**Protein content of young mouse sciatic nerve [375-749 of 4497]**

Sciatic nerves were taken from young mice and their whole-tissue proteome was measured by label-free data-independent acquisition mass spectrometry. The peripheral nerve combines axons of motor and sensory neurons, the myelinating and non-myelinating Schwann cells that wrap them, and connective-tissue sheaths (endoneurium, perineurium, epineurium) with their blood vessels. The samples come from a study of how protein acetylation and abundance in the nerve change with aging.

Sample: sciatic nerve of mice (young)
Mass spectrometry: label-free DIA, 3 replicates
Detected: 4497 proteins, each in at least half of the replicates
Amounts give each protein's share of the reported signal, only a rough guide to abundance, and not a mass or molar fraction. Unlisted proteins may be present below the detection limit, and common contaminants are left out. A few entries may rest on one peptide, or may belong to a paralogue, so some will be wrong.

| gene | name | amount (ppm) |
| --- | --- | --- |
| Atp4a | Potassium-transporting ATPase alpha chain 1 | 380 |
| Acaa2 | 3-ketoacyl-CoA thiolase, mitochondrial | 380 |
| Fhl1 | Four and a half LIM domains protein 1 | 380 |
| Rps18 | Small ribosomal subunit protein uS13 | 380 |
| Dop1b | Protein DOP1B | 380 |
| Acat1 | Acetyl-CoA acetyltransferase, mitochondrial | 380 |
| Entpd2 | Ectonucleoside triphosphate diphosphohydrolase 2 | 380 |
| Ddx5 | Probable ATP-dependent RNA helicase DDX5 | 380 |
| Dmtn | Dematin | 370 |
| Bsg | Basigin | 370 |
| Gnaq | Guanine nucleotide-binding protein G(q) subunit alpha | 370 |
| Myl1 | Myosin light chain 1/3, skeletal muscle isoform | 370 |
| Snta1 | Alpha-1-syntrophin | 370 |
| Eif5a | Eukaryotic translation initiation factor 5A-1 | 370 |
| Col14a1 | Collagen alpha-1(XIV) chain | 370 |
| Add1 | Alpha-adducin | 370 |
| Ehd4 | EH domain-containing protein 4 | 370 |
| Actr3 | Actin-related protein 3 | 370 |
| Esd | S-formylglutathione hydrolase | 370 |
| Aldh1a7 | Aldehyde dehydrogenase, cytosolic 1 | 370 |
| Synm | Synemin | 370 |
| Mocs3 | Adenylyltransferase and sulfurtransferase MOCS3 | 370 |
| Stxbp6 | Syntaxin-binding protein 6 | 360 |
| Snx3 | Sorting nexin-3 | 360 |
| Col18a1 | Collagen alpha-1(XVIII) chain | 360 |
| Pcmt1 | Protein-L-isoaspartate(D-aspartate) O-methyltransferase | 360 |
| Blvrb | Flavin reductase (NADPH) | 360 |
| Cyb5a | Cytochrome b5 | 360 |
| Psmf1 | Proteasome inhibitor PI31 subunit | 360 |
| Aldh1a1 | Aldehyde dehydrogenase 1A1 | 360 |
| Eif4h | Eukaryotic translation initiation factor 4H | 360 |
| Gyg1 | Glycogenin-1 | 350 |
| Gpx1 | Glutathione peroxidase 1 | 350 |
| Endod1 | Endonuclease domain-containing 1 protein | 350 |
| Arf5 | ADP-ribosylation factor 5 | 350 |
| Pls3 | Plastin-3 | 350 |
| Rala | Ras-related protein Ral-A | 350 |
| Adam10 | Disintegrin and metalloproteinase domain-containing protein 10 | 350 |
| Dctn2 | Dynactin subunit 2 | 350 |
| Cat | Catalase | 340 |
| Bicd2 | Protein bicaudal D homolog 2 | 340 |
| Sdhb | Succinate dehydrogenase [ubiquinone] iron-sulfur subunit, mitochondrial | 340 |
| Sh3gl1 | Endophilin-A2 | 340 |
| Ppp2ca | Serine/threonine-protein phosphatase 2A catalytic subunit alpha isoform | 340 |
| Selenbp1 | Methanethiol oxidase | 340 |
| Timm13 | Mitochondrial import inner membrane translocase subunit Tim13 | 340 |
| Cbr1 | Carbonyl reductase [NADPH] 1 | 340 |
| Myl11 | Myosin regulatory light chain 11 | 340 |
| Ndufv2 | NADH dehydrogenase [ubiquinone] flavoprotein 2, mitochondrial | 340 |
| Map1a | Microtubule-associated protein 1A | 340 |
| Hmgb1 | High mobility group protein B1 | 340 |
| Gamt | Guanidinoacetate N-methyltransferase | 330 |
| Sparc | SPARC | 330 |
| Npc2 | NPC intracellular cholesterol transporter 2 | 330 |
| Cp | Ceruloplasmin | 330 |
| Adck5 | Uncharacterized aarF domain-containing protein kinase 5 | 330 |
| Myo1c | Unconventional myosin-Ic | 330 |
| Ndufs1 | NADH-ubiquinone oxidoreductase 75 kDa subunit, mitochondrial | 330 |
| Ctsd | Cathepsin D | 330 |
| Hadha | Trifunctional enzyme subunit alpha, mitochondrial | 330 |
| Ehd1 | EH domain-containing protein 1 | 330 |
| Crip2 | Cysteine-rich protein 2 | 320 |
| Aldh6a1 | Methylmalonate-semialdehyde/malonate-semialdehyde dehydrogenase [acylating], mitochondrial | 320 |
| Flnc | Filamin-C | 320 |
| Etfa | Electron transfer flavoprotein subunit alpha, mitochondrial | 320 |
| Pacsin2 | Protein kinase C and casein kinase substrate in neurons protein 2 | 320 |
| Ppp1r7 | Protein phosphatase 1 regulatory subunit 7 | 320 |
| Sorbs1 | Sorbin and SH3 domain-containing protein 1 | 320 |
| Hnrnpd | Heterogeneous nuclear ribonucleoprotein D0 | 320 |
| Bcam | Basal cell adhesion molecule | 320 |
| Ptma | Prothymosin alpha | 320 |
| Rab7a | Ras-related protein Rab-7a | 320 |
| Rab11b | Ras-related protein Rab-11B | 320 |
| Bag3 | BAG family molecular chaperone regulator 3 | 320 |
| Eif4a1 | Eukaryotic initiation factor 4A-I | 320 |
| Eef1a2 | Elongation factor 1-alpha 2 | 320 |
| Atp1a3 | Sodium/potassium-transporting ATPase subunit alpha-3 | 320 |
| Pgam2 | Phosphoglycerate mutase 2 | 320 |
| Hadh | Hydroxyacyl-coenzyme A dehydrogenase, mitochondrial | 320 |
| Gstm1 | Glutathione S-transferase Mu 1 | 320 |
| Hmgcs1 | Hydroxymethylglutaryl-CoA synthase, cytoplasmic | 310 |
| Tubb4a | Tubulin beta-4A chain | 310 |
| Fabp3 | Fatty acid-binding protein, heart | 310 |
| Hnrnph1 | Heterogeneous nuclear ribonucleoprotein H | 310 |
| Fgg | Fibrinogen gamma chain | 310 |
| Atox1 | Copper transport protein ATOX1 | 310 |
| Pcbp1 | Poly(rC)-binding protein 1 | 310 |
| Ezr | Ezrin | 310 |
| Tsc22d4 | TSC22 domain family protein 4 | 310 |
| Cs | Citrate synthase, mitochondrial | 310 |
| Atp5if1 | ATPase inhibitor, mitochondrial | 300 |
| Impa1 | Inositol monophosphatase 1 | 300 |
| Capza2 | F-actin-capping protein subunit alpha-2 | 300 |
| Taldo1 | Transaldolase | 300 |
| Txndc17 | Thioredoxin domain-containing protein 17 | 300 |
| Vcl | Vinculin | 300 |
| Pzp | Pregnancy zone protein | 300 |
| Sdha | Succinate dehydrogenase [ubiquinone] flavoprotein subunit, mitochondrial | 300 |
| C3 | Complement C3 | 300 |
| Pcp4 | Calmodulin regulator protein PCP4 | 300 |
| Sirt2 | NAD-dependent protein deacetylase sirtuin-2 | 300 |
| Anxa3 | Annexin A3 | 300 |
| Rps6 | Small ribosomal subunit protein eS6 | 300 |
| Hrg | Histidine-rich glycoprotein | 300 |
| H1-0 | Histone H1.0 | 300 |
| Tufm | Elongation factor Tu, mitochondrial | 300 |
| Stxbp1 | Syntaxin-binding protein 1 | 300 |
| Hspa4 | Heat shock 70 kDa protein 4 | 290 |
| Pdia6 | Protein disulfide-isomerase A6 | 290 |
| Col4a1 | Collagen alpha-1(IV) chain | 290 |
| Rida | 2-iminobutanoate/2-iminopropanoate deaminase | 290 |
| Arpc5 | Actin-related protein 2/3 complex subunit 5 | 290 |
| Anxa7 | Annexin A7 | 290 |
| Ina | Alpha-internexin | 290 |
| Qki | KH domain-containing RNA-binding protein QKI | 290 |
| Ostf1 | Osteoclast-stimulating factor 1 | 290 |
| Snap25 | Synaptosomal-associated protein 25 | 290 |
| Klc1 | Kinesin light chain 1 | 290 |
| Glul | Glutamine synthetase | 290 |
| Ptms | Parathymosin | 290 |
| Fasn | Fatty acid synthase | 290 |
| Nap1l4 | Nucleosome assembly protein 1-like 4 | 280 |
| Ivd | Isovaleryl-CoA dehydrogenase, mitochondrial | 280 |
| Asrgl1 | Isoaspartyl peptidase/L-asparaginase | 280 |
| Strap | Serine-threonine kinase receptor-associated protein | 280 |
| Syncrip | Heterogeneous nuclear ribonucleoprotein Q | 280 |
| Echs1 | Enoyl-CoA hydratase, mitochondrial | 280 |
| Glrx3 | Glutaredoxin-3 | 280 |
| Erp29 | Endoplasmic reticulum resident protein 29 | 280 |
| Svip | Small VCP/p97-interacting protein | 280 |
| Islr | Immunoglobulin superfamily containing leucine-rich repeat protein | 280 |
| Capn2 | Calpain-2 catalytic subunit | 280 |
| Fh | Fumarate hydratase, mitochondrial | 280 |
| Pacsin1 | Protein kinase C and casein kinase substrate in neurons protein 1 | 280 |
| Bhmt | Betaine--homocysteine S-methyltransferase 1 | 280 |
| Mtco2 | Cytochrome c oxidase subunit 2 | 280 |
| Fkbp3 | Peptidyl-prolyl cis-trans isomerase FKBP3 | 280 |
| Arl3 | ADP-ribosylation factor-like protein 3 | 280 |
| Dlat | Dihydrolipoyllysine-residue acetyltransferase component of pyruvate dehydrogenase complex, mitochondrial | 280 |
| Orm1 | Alpha-1-acid glycoprotein 1 | 280 |
| Ckmt1 | Creatine kinase U-type, mitochondrial | 280 |
| Vsnl1 | Visinin-like protein 1 | 280 |
| Dync1h1 | Cytoplasmic dynein 1 heavy chain 1 | 270 |
| Kif5c | Kinesin heavy chain isoform 5C | 270 |
| Rpl22 | Large ribosomal subunit protein eL22 | 270 |
| Dynll2 | Dynein light chain 2, cytoplasmic | 270 |
| Pura | Transcriptional activator protein Pur-alpha | 270 |
| Gpi | Glucose-6-phosphate isomerase | 270 |
| Dbn1 | Drebrin | 270 |
| Actn4 | Alpha-actinin-4 | 270 |
| Ighg1 | Ig gamma-1 chain C region secreted form | 270 |
| Lcp1 | Plastin-2 | 270 |
| Oat | Ornithine aminotransferase, mitochondrial | 270 |
| Ppa1 | Inorganic pyrophosphatase | 270 |
| Rps3 | Small ribosomal subunit protein uS3 | 270 |
| Wfs1 | Wolframin | 270 |
| Txnl1 | Thioredoxin-like protein 1 | 270 |
| Spr | Sepiapterin reductase | 270 |
| Snx5 | Sorting nexin-5 | 270 |
| Fus | RNA-binding protein FUS | 270 |
| Rem2 | GTP-binding protein REM 2 | 270 |
| Dpysl5 | Dihydropyrimidinase-related protein 5 | 270 |
| Pgls | 6-phosphogluconolactonase | 270 |
| Tpt1 | Translationally-controlled tumor protein | 260 |
| Hsbp1 | Heat shock factor-binding protein 1 | 260 |
| Slc2a1 | Solute carrier family 2, facilitated glucose transporter member 1 | 260 |
| Rab2a | Ras-related protein Rab-2A | 260 |
| Myh10 | Myosin-10 | 260 |
| Hnrnpu | Heterogeneous nuclear ribonucleoprotein U | 260 |
| Sgcd | Delta-sarcoglycan | 260 |
| H1-5 | Histone H1.5 | 260 |
| Anxa1 | Annexin A1 | 260 |
| Gars1 | Glycine--tRNA ligase | 260 |
| Actn1 | Alpha-actinin-1 | 260 |
| Pgm1 | Phosphoglucomutase-1 | 260 |
| Eif2s1 | Eukaryotic translation initiation factor 2 subunit 1 | 260 |
| Dynll1 | Dynein light chain 1, cytoplasmic | 260 |
| Cct8 | T-complex protein 1 subunit theta | 260 |
| Aldh1a2 | Retinal dehydrogenase 2 | 260 |
| Acyp2 | Acylphosphatase-2 | 260 |
| Sh3bgrl | Adapter Sh3bgrl | 260 |
| Cstb | Cystatin-B | 260 |
| Idh2 | Isocitrate dehydrogenase [NADP], mitochondrial | 260 |
| Psma4 | Proteasome subunit alpha type-4 | 260 |
| Sfxn3 | Sideroflexin-3 | 260 |
| Uqcrb | Cytochrome b-c1 complex subunit 7 | 260 |
| Mtap | S-methyl-5'-thioadenosine phosphorylase | 250 |
| Rplp0 | Large ribosomal subunit protein uL10 | 250 |
| Nsfl1c | NSFL1 cofactor p47 | 250 |
| Fabp1 | Fatty acid-binding protein, liver | 250 |
| Uqcrc2 | Cytochrome b-c1 complex subunit 2, mitochondrial | 250 |
| Cda | Cytidine deaminase | 250 |
| Gpx3 | Glutathione peroxidase 3 | 250 |
| Nt5c | 5'(3')-deoxyribonucleotidase, cytosolic type | 250 |
| Ppp2r1a | Serine/threonine-protein phosphatase 2A 65 kDa regulatory subunit A alpha isoform | 250 |
| Wars1 | Tryptophan--tRNA ligase, cytoplasmic | 250 |
| Acyp1 | Acylphosphatase-1 | 250 |
| Canx | Calnexin | 250 |
| Cct2 | T-complex protein 1 subunit beta | 250 |
| Fkbp2 | Peptidyl-prolyl cis-trans isomerase FKBP2 | 250 |
| Rap1b | Ras-related protein Rap-1b | 250 |
| Cltb | Clathrin light chain B | 250 |
| Rnh1 | Ribonuclease inhibitor | 250 |
| Ncaph | Condensin complex subunit 2 | 250 |
| Aldob | Fructose-bisphosphate aldolase B | 250 |
| Psma1 | Proteasome subunit alpha type-1 | 240 |
| Rps9 | Small ribosomal subunit protein uS4 | 240 |
| Rell1 | RELT-like protein 1 | 240 |
| Hnrnpc | Heterogeneous nuclear ribonucleoproteins C1/C2 | 240 |
| Art3 | Ecto-ADP-ribosyltransferase 3 | 240 |
| Cend1 | Cell cycle exit and neuronal differentiation protein 1 | 240 |
| Crocc | Rootletin | 240 |
| Rpl7a | Large ribosomal subunit protein eL8 | 240 |
| Snx2 | Sorting nexin-2 | 240 |
| Hnrnpab | Heterogeneous nuclear ribonucleoprotein A/B | 240 |
| Acads | Short-chain specific acyl-CoA dehydrogenase, mitochondrial | 240 |
| Rps16 | Small ribosomal subunit protein uS9 | 240 |
| Palm | Paralemmin-1 | 230 |
| Clta | Clathrin light chain A | 230 |
| Immt | MICOS complex subunit Mic60 | 230 |
| Jam3 | Junctional adhesion molecule C | 230 |
| Rps21 | Small ribosomal subunit protein eS21 | 230 |
| Apoa2 | Apolipoprotein A-II | 230 |
| Zscan10 | Zinc finger and SCAN domain-containing protein 10 | 230 |
| Psma5 | Proteasome subunit alpha type-5 | 230 |
| Ube2d2 | Ubiquitin-conjugating enzyme E2 D2 | 230 |
| Rps14 | Small ribosomal subunit protein uS11 | 230 |
| Acaca | Acetyl-CoA carboxylase 1 | 230 |
| Vwa5a | von Willebrand factor A domain-containing protein 5A | 230 |
| Rbbp4 | Histone-binding protein RBBP4 | 230 |
| Aldoc | Fructose-bisphosphate aldolase C | 230 |
| Pgp | Glycerol-3-phosphate phosphatase | 230 |
| Rack1 | Small ribosomal subunit protein RACK1 | 230 |
| Atp1b3 | Sodium/potassium-transporting ATPase subunit beta-3 | 230 |
| Flot1 | Flotillin-1 | 230 |
| Psme1 | Proteasome activator complex subunit 1 | 230 |
| Nktr | NK-tumor recognition protein | 230 |
| Avil | Advillin | 230 |
| Psmd9 | 26S proteasome non-ATPase regulatory subunit 9 | 230 |
| Hsd17b10 | 3-hydroxyacyl-CoA dehydrogenase type-2 | 230 |
| Cox6a1 | Cytochrome c oxidase subunit 6A1, mitochondrial | 220 |
| Sntb1 | Beta-1-syntrophin | 220 |
| Cox6c | Cytochrome c oxidase subunit 6C | 220 |
| Col12a1 | Collagen alpha-1(XII) chain | 220 |
| Lpp | Lipoma-preferred partner homolog | 220 |
| Pitpna | Phosphatidylinositol transfer protein alpha isoform | 220 |
| Rtcb | RNA-splicing ligase RtcB homolog | 220 |
| Mapre1 | Microtubule-associated protein RP/EB family member 1 | 220 |
| Pcp4l1 | Purkinje cell protein 4-like protein 1 | 220 |
| Tln1 | Talin-1 | 220 |
| Pafah1b1 | Platelet-activating factor acetylhydrolase IB subunit beta | 220 |
| Srsf1 | Serine/arginine-rich splicing factor 1 | 220 |
| Ndufs3 | NADH dehydrogenase [ubiquinone] iron-sulfur protein 3, mitochondrial | 220 |
| Cotl1 | Coactosin-like protein | 220 |
| Hspa4l | Heat shock 70 kDa protein 4L | 220 |
| Rps8 | Small ribosomal subunit protein eS8 | 220 |
| Uqcrfs1 | Cytochrome b-c1 complex subunit Rieske, mitochondrial | 220 |
| Myh9 | Myosin-9 | 220 |
| Abhd14b | Putative protein-lysine deacylase ABHD14B | 210 |
| Napg | Gamma-soluble NSF attachment protein | 210 |
| Sugt1 | Protein SGT1 homolog | 210 |
| Ank3 | Ankyrin-3 | 210 |
| Rab5a | Ras-related protein Rab-5A | 210 |
| Capzb | F-actin-capping protein subunit beta | 210 |
| Slc25a1 | Tricarboxylate transport protein, mitochondrial | 210 |
| Pgd | 6-phosphogluconate dehydrogenase, decarboxylating | 210 |
| Ahsa1 | Activator of 90 kDa heat shock protein ATPase homolog 1 | 210 |
| Wbp2 | WW domain-binding protein 2 | 210 |
| Plg | Plasminogen | 210 |
| Fetub | Fetuin-B | 210 |
| Sord | Sorbitol dehydrogenase | 210 |
| Atp6v1e1 | V-type proton ATPase subunit E 1 | 210 |
| Rps4x | Small ribosomal subunit protein eS4 | 210 |
| Cct5 | T-complex protein 1 subunit epsilon | 210 |
| Ndufa4 | Cytochrome c oxidase subunit NDUFA4 | 210 |
| Sod2 | Superoxide dismutase [Mn], mitochondrial | 210 |
| Dync1li1 | Cytoplasmic dynein 1 light intermediate chain 1 | 210 |
| Calb2 | Calretinin | 210 |
| Anxa4 | Annexin A4 | 210 |
| Snx12 | Sorting nexin-12 | 210 |
| Anp32b | Acidic leucine-rich nuclear phosphoprotein 32 family member B | 210 |
| Pdia4 | Protein disulfide-isomerase A4 | 210 |
| Postn | Periostin | 210 |
| Crk | Adapter molecule crk | 210 |
| Rps12 | Small ribosomal subunit protein eS12 | 210 |
| Kank4 | KN motif and ankyrin repeat domain-containing protein 4 | 210 |
| Vapb | Vesicle-associated membrane protein-associated protein B | 200 |
| Dmd | Dystrophin | 200 |
| Ugp2 | UTP--glucose-1-phosphate uridylyltransferase | 200 |
| Ppp1cb | Serine/threonine-protein phosphatase PP1-beta catalytic subunit | 200 |
| Srm | Spermidine synthase | 200 |
| Lap3 | Cytosol aminopeptidase | 200 |
| Camk2b | Calcium/calmodulin-dependent protein kinase type II subunit beta | 200 |
| Psma6 | Proteasome subunit alpha type-6 | 200 |
| Cct4 | T-complex protein 1 subunit delta | 200 |
| Acot2 | Acyl-coenzyme A thioesterase 2, mitochondrial | 200 |
| Nherf1 | Na(+)/H(+) exchange regulatory cofactor NHE-RF1 | 200 |
| L1cam | Neural cell adhesion molecule L1 | 200 |
| Fgf13 | Fibroblast growth factor 13 | 200 |
| Ppp2r2a | Serine/threonine-protein phosphatase 2A 55 kDa regulatory subunit B alpha isoform | 200 |
| Cttn | Src substrate cortactin | 200 |
| Nedd8 | Ubiquitin-like protein NEDD8 | 200 |
| Actr2 | Actin-related protein 2 | 200 |
| Hdgfl3 | Hepatoma-derived growth factor-related protein 3 | 200 |
| Mtf2 | Metal-response element-binding transcription factor 2 | 200 |
| Naca | Nascent polypeptide-associated complex subunit alpha, muscle-specific form | 200 |
| Col5a1 | Collagen alpha-1(V) chain | 200 |
| Rps5 | Small ribosomal subunit protein uS7 | 200 |
| Tmod1 | Tropomodulin-1 | 200 |
| Pgrmc1 | Membrane-associated progesterone receptor component 1 | 200 |
| Arpc2 | Actin-related protein 2/3 complex subunit 2 | 200 |
| Hspa1b | Heat shock 70 kDa protein 1B | 200 |
| Dnm1 | Dynamin-1 | 200 |
| Atp5pb | ATP synthase peripheral stalk subunit b, mitochondrial | 200 |
| Sncb | Beta-synuclein | 200 |
| Rps13 | Small ribosomal subunit protein uS15 | 200 |
| Rcn3 | Reticulocalbin-3 | 200 |
| Rbm12 | RNA-binding protein 12 | 200 |
| Slc44a1 | Choline transporter-like protein 1 | 200 |
| Tom1l2 | TOM1-like protein 2 | 200 |
| Itgb1 | Integrin beta-1 | 200 |
| Decr1 | 2,4-dienoyl-CoA reductase [(3E)-enoyl-CoA-producing], mitochondrial | 200 |
| Necap1 | Adaptin ear-binding coat-associated protein 1 | 200 |
| Tmpo | Lamina-associated polypeptide 2, isoforms alpha/zeta | 200 |
| Cacybp | Calcyclin-binding protein | 200 |
| Txndc5 | Thioredoxin domain-containing protein 5 | 200 |
| Ube2l3 | Ubiquitin-conjugating enzyme E2 L3 | 200 |
| Ube2k | Ubiquitin-conjugating enzyme E2 K | 200 |
| Map1lc3a | Microtubule-associated protein 1 light chain 3 alpha | 190 |
| Adk | Adenosine kinase | 190 |
| Stard8 | StAR-related lipid transfer protein 8 | 190 |
| Hk1 | Hexokinase-1 | 190 |
| Pc | Pyruvate carboxylase, mitochondrial | 190 |
| Pfkm | ATP-dependent 6-phosphofructokinase, muscle type | 190 |
| Col28a1 | Collagen alpha-1(XXVIII) chain | 190 |
| Cops4 | COP9 signalosome complex subunit 4 | 190 |
| Eif4b | Eukaryotic translation initiation factor 4B | 190 |
| Ncl | Nucleolin | 190 |
| Tmem63b | Mechanosensitive cation channel TMEM63B | 190 |
| Elob | Elongin-B | 190 |
| Rad23b | UV excision repair protein RAD23 homolog B | 190 |
| Rcn1 | Reticulocalbin-1 | 190 |
| Rbp1 | Retinol-binding protein 1 | 190 |
| Nudt6 | Nucleoside diphosphate-linked moiety X motif 6 | 190 |
| Hp | Haptoglobin | 190 |
| Klc2 | Kinesin light chain 2 | 190 |
| Mlip | Muscular LMNA-interacting protein | 190 |
| Plpbp | Pyridoxal phosphate homeostasis protein | 190 |
| Arl8a | ADP-ribosylation factor-like protein 8A | 190 |
| Pdcd6ip | Programmed cell death 6-interacting protein | 190 |
| Mapk1 | Mitogen-activated protein kinase 1 | 190 |
| Rtn1 | Reticulon-1 | 190 |
| Vapa | Vesicle-associated membrane protein-associated protein A | 190 |
| Cyb5b | Cytochrome b5 type B | 190 |
| Gnao1 | Guanine nucleotide-binding protein G(o) subunit alpha | 190 |
| Eif3j1/Eif3j2 | Eukaryotic translation initiation factor 3 subunit J-A | 190 |
| Tbca | Tubulin-specific chaperone A | 190 |
| Slc44a2 | Choline transporter-like protein 2 | 190 |
| Tbc1d32 | Protein broad-minded | 180 |
| Ephx1 | Epoxide hydrolase 1 | 180 |
| Ctnnb1 | Catenin beta-1 | 180 |
| Ube2d3 | Ubiquitin-conjugating enzyme E2 D3 | 180 |
| Itih3 | Inter-alpha-trypsin inhibitor heavy chain H3 | 180 |
| Plekhb1 | Pleckstrin homology domain-containing family B member 1 | 180 |
| Plaat3 | Phospholipase A and acyltransferase 3 | 180 |
| Rtn3 | Reticulon-3 | 180 |
| Add3 | Gamma-adducin | 180 |
| Gatd3 | Glutamine amidotransferase-like class 1 domain-containing protein 3, mitochondrial | 180 |
| Scg2 | Secretogranin-2 | 180 |
| Gjc3 | Gap junction gamma-3 protein | 180 |
| Gstm2 | Glutathione S-transferase Mu 2 | 180 |
| Prdx3 | Thioredoxin-dependent peroxide reductase, mitochondrial | 180 |
| Cbr2 | Carbonyl reductase [NADPH] 2 | 180 |
| Acaa1a | 3-ketoacyl-CoA thiolase A, peroxisomal | 180 |
| Snrpd3 | Small nuclear ribonucleoprotein Sm D3 | 180 |